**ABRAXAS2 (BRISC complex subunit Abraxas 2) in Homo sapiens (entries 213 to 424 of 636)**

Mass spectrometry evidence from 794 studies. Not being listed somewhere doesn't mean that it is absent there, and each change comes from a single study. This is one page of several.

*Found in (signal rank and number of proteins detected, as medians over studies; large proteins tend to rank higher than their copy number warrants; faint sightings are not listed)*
• adipocytes; #1900 of 3000 (1 study)
• brain; #2600 of 5700 (2 studies, 1800 to 3500)
• pericytes (Homo sapiens with Severe acute respiratory syndrome coronavirus 2); #2800 of 6500 (1 study)
• NCI-H929 cells; #3200 of 8500 (1 study)
• neural stem cells; #3200 of 8400 (2 studies, 3000 to 3400)
• skeletal muscle; #2100 of 3700 (6 studies, 1400 to 2800)
• NB4 cells; #2500 of 4900 (2 studies, 2200 to 2800)
• SK-N-BE(2)-C cells; #2400 of 4700 (1 study)
• HEL cells; #2600 of 5500 (1 study)
• exocrine pancreas; #2700 of 5800 (2 studies, 2400 to 3000)
• LS1034 cells; #3100 of 7900 (1 study)
• teratoma; #2100 of 3400 (1 study)
• MM6 cells; #2700 of 5900 (1 study)
• OCI-Ly1 cells; #3200 of 7900 (1 study)
• NIH:OVCAR-3 cells; #2500 of 4900 (1 study)
• IGROV1 cells; #2600 of 5200 (1 study)
• SKM-1 cells; #2700 of 6000 (1 study)
• urothelial tumoroids; #2200 of 3800 (1 study)
• HEK293 Flp-In cells; #3300 of 8400 (1 study)
• olfactory mucosa; #2100 of 3300 (1 study)
• KM12C cells; #2900 of 6800 (1 study)
• Flp-In 293 cells; #3100 of 7700 (1 study)
• endothelial colony forming cells; #3300 of 8300 (1 study)
• dorsolateral prefrontal cortex; #1900 of 2800 (1 study)
• OECM-1 cells; #2900 of 6700 (1 study)
• KBM-7 cells; #3100 of 7500 (1 study)
• prostate tumor orthograft (Homo sapiens with Mus musculus); #1900 of 3000 (1 study)
• CD4+CCR6+ T cells; #2500 of 5000 (1 study)
• coronary artery smooth muscle cells; #2200 of 3600 (2 studies, 2100 to 2200)
• HFFF-TERT fibroblasts (Homo sapiens with Vaccinia virus); #3000 of 6900 (2 studies, 2900 to 3100)
• KG-1a cells; #2800 of 6000 (1 study)
• PLB-985 cells; #2800 of 5900 (1 study)
• HFFF-TERT fibroblasts; #3000 of 6900 (2 studies, 2900 to 3100)
• iPSC-derived retinal pigment epithelium; #3200 of 7600 (1 study)
• HEK293T cells; #2800 of 5800 (33 studies, middle half 2400 to 3300)
• ovarian clear cell carcinoma cells; #2800 of 6100 (1 study)
• kidney tubules; #2600 of 5000 (1 study)
• ovarian tumor; #3100 of 7300 (3 studies, 2800 to 4000)
• iPSC-derived astrocytes (Homo sapiens with JC polyomavirus); #3200 of 7600 (1 study)
• HPAC cells; #2900 of 6100 (1 study)
• differentiated neural progenitor cells; #2800 of 5900 (1 study)
• hippocampus; #2400 of 4200 (3 studies, 2200 to 2800)
• KG-1 cells; #2800 of 6000 (1 study)
• NCI-H1568 cells; #3100 of 7200 (1 study)
• giant cell tumor of bone cells; #3100 of 7000 (1 study)
• temporal cortex; #2500 of 4800 (2 studies, 2100 to 2900)
• NCI-H2030 cells; #2900 of 6200 (1 study)
• colon goblet cells; #3000 of 6800 (1 study)
• EOL-1 cells; #2800 of 5900 (1 study)
• EGI-1 cells; #2800 of 5800 (1 study)
• SaOS-2 cells; #2700 of 5400 (2 studies, 2500 to 2800)
• DLD-1 cells; #3200 of 7800 (4 studies, 2200 to 4000)
• MIA PaCa-2 cells; #2900 of 6100 (7 studies, 1300 to 3700)
• HaCaT cells; #3400 of 8400 (3 studies, 2700 to 3400)
• glioblastoma cells; #3400 of 8700 (2 studies, 2700 to 4200)
• placental villi (Homo sapiens with Zika virus); #2100 of 3200 (1 study)
• melanoma; #3200 of 7300 (3 studies, 3000 to 3900)
• T cells; #2500 of 4400 (5 studies, 1100 to 2600)
• iPSC-derived neurons; #3100 of 6900 (5 studies, 2800 to 3400)
• fibroblasts (Homo sapiens with Murine respirovirus); #3200 of 7300 (1 study)
• SNU-C5 cells (Homo sapiens with Escherichia coli); #3600 of 9100 (1 study)
• embryonic stem cells; #3400 of 8100 (4 studies, 2800 to 3600)
• MD55A3 cells; #3300 of 7700 (1 study)
• liver sinusoidal endothelial cells; #3100 of 6800 (1 study)
• heart left ventricle; #3100 of 6800 (2 studies, 2700 to 3500)
• MDA-MB-468 cells; #3500 of 8800 (2 studies, 3400 to 3600)
• conventional CD4+ T cells; #2000 of 3000 (1 study)
• fibroblasts; #3100 of 6800 (5 studies, 2700 to 4600)
• MCF-7 cells; #3000 of 6400 (18 studies, middle half 2400 to 3200)
• JJN-3 cells; #3400 of 8400 (1 study)
• SW620 cells; #3100 of 6800 (3 studies, 490 to 3200)
• osteosarcoma cells; #3200 of 7100 (1 study)
• induced regulatory T cells; #2200 of 3500 (1 study)
• iPSC-derived midbrain dopaminergic neurons; #3100 of 6800 (2 studies, 2900 to 3300)
• regulatory T cells; #2100 of 3100 (1 study)
• granulosa cells; #2900 of 5700 (1 study)
• brainstem; #2400 of 4000 (1 study)
• pancreatic tumor; #3400 of 8200 (2 studies, 2900 to 3900)
• MOLT-4 cells; #2800 of 5600 (2 studies, 2700 to 3000)
• liver spheroids; #2900 of 5900 (1 study)
• bladder cancer cell lines; #2700 of 4900 (1 study)
• SW480 and SW620 cells; #2300 of 3700 (1 study)
• HCT-15 cells; #2800 of 5400 (1 study)
• dental pulp stem cells; #2500 of 4400 (1 study)
• Expi293F cells; #2200 of 3400 (1 study)
• pleura; #2900 of 5500 (1 study)
• KM12L4a cells; #2900 of 5600 (1 study)
• T-ALL cells; #3300 of 7500 (1 study)
• osteoblasts; #3200 of 7100 (1 study)
• HepG2 cells; #3200 of 7200 (15 studies, middle half 2800 to 3800)
• low-density neutrophils; #2100 of 3100 (1 study)
• A431/CCKBR cells; #2300 of 3500 (1 study)
• activated CD4+ T cells; #2300 of 3400 (1 study)
• SNU-C5 cells; #3400 of 8000 (1 study)
• premotor cortex; #2300 of 3700 (1 study)
• JeKo-1 cells; #2900 of 5500 (1 study)
• T-REx-293 cells; #3200 of 7100 (2 studies, 2900 to 3600)
• colon mucosa; #2500 of 4200 (1 study)
• Capan-2 cells; #2700 of 4900 (1 study)
• Ramos cells; #3100 of 6600 (3 studies, 970 to 3200)
• OPM-2 cells; #3500 of 8100 (1 study)
• SD-1 cells; #2900 of 5700 (1 study)
• pancreatic neuroendocrine neoplasm; #3200 of 7000 (1 study)
• colon; #2600 of 4400 (5 studies, 1800 to 2800)
• iPSC-derived neural cells; #3500 of 8300 (1 study)
• TT cells; #3500 of 8100 (1 study)
• THP-1 macrophages (Homo sapiens with Vaccinia virus); #3300 of 7200 (1 study)
• occipital artery; #2500 of 4200 (1 study)
• neuroblastoma cells; #2400 of 3800 (1 study)
• SK-N-BE(2) cells (Homo sapiens with Human alphaherpesvirus 3); #2900 of 5600 (1 study)
• JHOC-5 cells; #3200 of 6900 (2 studies, 2600 to 3900)
• HUVEC; #3600 of 8500 (3 studies, 3400 to 4100)
• naive pluripotent stem cells; #2600 of 4300 (1 study)
• DAOY cells; #3300 of 7000 (1 study)
• PC-3 cells; #3300 of 7000 (6 studies, 3200 to 3600)
• midbrain organoids; #3100 of 6300 (1 study)
• T24 cells; #3500 of 7700 (2 studies, 3300 to 3600)
• Huh7 cells (Homo sapiens with Severe acute respiratory syndrome coronavirus 2); #3400 of 7600 (1 study)
• MUTZ-3 cells; #2600 of 4200 (1 study)
• skull bone marrow; #2600 of 4300 (1 study)
• neural progenitor cells; #3400 of 7300 (3 studies, 2200 to 4400)
• nasal epithelium ALI culture (Homo sapiens with Severe acute respiratory syndrome coronavirus 2); #2600 of 4300 (1 study)
• white matter; #2900 of 5200 (2 studies, 2500 to 3200)
• imBMEP-A cells; #2400 of 3500 (1 study)
• KURAMOCHI cells; #2800 of 5100 (1 study)
• kidney cortex; #3100 of 6200 (1 study)
• peripheral blood leukemia cells; #3000 of 5700 (2 studies, 2900 to 3100)
• Ewing sarcoma xenograft tumors (Homo sapiens with Mus musculus); #3000 of 5600 (1 study)
• DU145 cells; #3100 of 6200 (2 studies, 2500 to 3800)
• trophoblast stem cells; #2900 of 5200 (2 studies, 2400 to 3300)
• hepatic stellate cells; #3200 of 6400 (1 study)
• nasal mucosa; #2500 of 4000 (1 study)
• myoblasts; #2300 of 3400 (1 study)
• cardiac fibroblasts; #2500 of 3900 (1 study)
• AC16 cells; #3200 of 6500 (2 studies, 3000 to 3500)
• HCT116 cells; #3200 of 6500 (18 studies, middle half 2800 to 3600)
• MM.1S cells; #3300 of 6800 (5 studies, 1400 to 4400)
• nasal epithelium ALI culture; #2600 of 4300 (1 study)
• A549 cells; #3400 of 6900 (19 studies, middle half 2900 to 3800)
• SET-2 cells; #3100 of 5900 (1 study)
• SUM159PT cells; #3100 of 6000 (4 studies, 2900 to 3300)
• MCF10A cells; #3500 of 7300 (4 studies, 3000 to 3900)
• cancer-associated fibroblasts; #3300 of 6700 (2 studies, 3200 to 3500)
• RS4;11 cells; #3100 of 5800 (1 study)
• enteroids; #3300 of 6300 (1 study)
• bronchial epithelial cells; #3000 of 5500 (1 study)
• UM-UC-3 cells; #3000 of 5200 (1 study)
• A549-ACE2 cells (Homo sapiens with Severe acute respiratory syndrome coronavirus 2); #3000 of 5400 (2 studies, 2500 to 3600)
• mammary epithelial and breast cancer cell lines; #2700 of 4300 (1 study)
• bone marrow mesenchymal stem cells; #3500 of 7100 (1 study)
• cultured cancer cells; #3800 of 8300 (1 study)
• K562 cells; #3400 of 6900 (16 studies, middle half 3100 to 3700)
• Ewing sarcoma cells; #3500 of 7300 (1 study)
• MDA-MB-231 cells; #3200 of 5900 (17 studies, middle half 2800 to 3600)
• bronchial epithelial cells (Homo sapiens with Severe acute respiratory syndrome-related coronavirus); #3100 of 5400 (1 study)
• TIG-3 cells; #3400 of 6700 (1 study)
• NCI-H660 cells; #4000 of 9500 (1 study)
• SW480 cells; #3600 of 7400 (6 studies, 2100 to 4700)
• RCC4 cells; #3300 of 6300 (1 study)
• induced pluripotent stem cells; #3700 of 7900 (10 studies, middle half 3200 to 4300)
• HPNE cells; #2900 of 4900 (1 study)
• liver; #3000 of 5100 (10 studies, middle half 2700 to 3200)
• breast tumor; #2900 of 4700 (4 studies, 2700 to 4400)
• Merkel cell carcinoma xenograft tumor (Homo sapiens with Mus musculus); #4300 of 11000 (1 study)
• liver endothelial cells; #3800 of 8400 (1 study)
• lung; #3600 of 7300 (4 studies, 2500 to 4000)
• bronchial epithelial cells (Homo sapiens with Severe acute respiratory syndrome coronavirus 2); #3100 of 5400 (1 study)
• KMS-34 cells; #2900 of 4700 (1 study)
• cerebellum; #2600 of 3700 (1 study)
• Calu-3 cells (Homo sapiens with Severe acute respiratory syndrome coronavirus 2); #3600 of 7400 (3 studies, 3300 to 4000)
• luminal progenitor cells; #3200 of 5800 (1 study)
• MFM223 and MDA-MB-231 cells; #3500 of 6900 (1 study)
• CHME3 cells; #2600 of 3800 (1 study)
• SK-MEL-147 cells; #3800 of 8000 (1 study)
• left ventricle; #3300 of 6200 (3 studies, 2700 to 3400)
• Huh7 cells; #3600 of 7500 (8 studies, middle half 3200 to 4100)
• aortic endothelial cells; #3900 of 8600 (1 study)
• H9 embryonic stem cells; #2900 of 4600 (1 study)
• heart; #2700 of 4200 (1 study)
• NCI-H23 cells; #3300 of 6100 (2 studies, 2200 to 4400)
• esophagus; #3300 of 5900 (2 studies, 3200 to 3300)
• HaCaT cells (Homo sapiens with Human alphaherpesvirus 1); #3200 of 5800 (1 study)
• A549-ACE2 cells; #3100 of 5400 (2 studies, 2600 to 3700)
• BLM cells; #3700 of 7700 (1 study)
• adrenal gland; #3600 of 6900 (2 studies, 3400 to 3700)
• A431 cells; #3800 of 7900 (3 studies, 2300 to 5300)
• cardiac endothelial cells; #3900 of 8400 (1 study)
• Hep3B2.1-7 cells; #3500 of 6600 (1 study)
• HEL92.1.7 cells; #3300 of 5800 (1 study)
• dermal lymphatic endothelial cells; #2900 of 4600 (1 study)
• kidney tubulointerstitium; #3600 of 6800 (1 study)
• A673 cells; #3400 of 6300 (1 study)
• lentoid bodies; #4000 of 8700 (1 study)
• GP2d cells; #3400 of 6200 (1 study)
• lung endothelial cells; #4000 of 8500 (1 study)
• tonsil; #3100 of 5000 (1 study)
• A549 cells (Homo sapiens with Influenza A virus); #3600 of 7100 (4 studies, 2600 to 4300)
• T2 cells; #3000 of 4700 (1 study)
• DKFZ-BT40 cells; #3300 of 5600 (1 study)
• LM3 cells; #3200 of 5300 (1 study)
• blood outgrowth endothelial cells; #4000 of 8300 (1 study)
• iPSC-derived cardiomyocytes; #3500 of 6500 (3 studies, 2600 to 4100)
• VCaP cells; #3500 of 6300 (2 studies, 3200 to 3700)
• H460 cells; #3500 of 6500 (1 study)
• ERα-CALUX cells; #3000 of 4700 (1 study)
• SK-BR-3 cells; #3300 of 5700 (2 studies, 2700 to 3900)
• kidney endothelial cells; #4000 of 8500 (1 study)
• Caco-2 cells (Homo sapiens with Severe acute respiratory syndrome coronavirus 2); #3400 of 6100 (2 studies, 3200 to 3700)
• anterior lens capsule; #3200 of 5500 (1 study)
• SK-N-SH cells (Homo sapiens with Severe acute respiratory syndrome coronavirus 2); #3000 of 4600 (1 study)
• pancreatic islets; #3400 of 5800 (2 studies, 3200 to 3500)
• pancreatic stroma; #3200 of 5300 (1 study)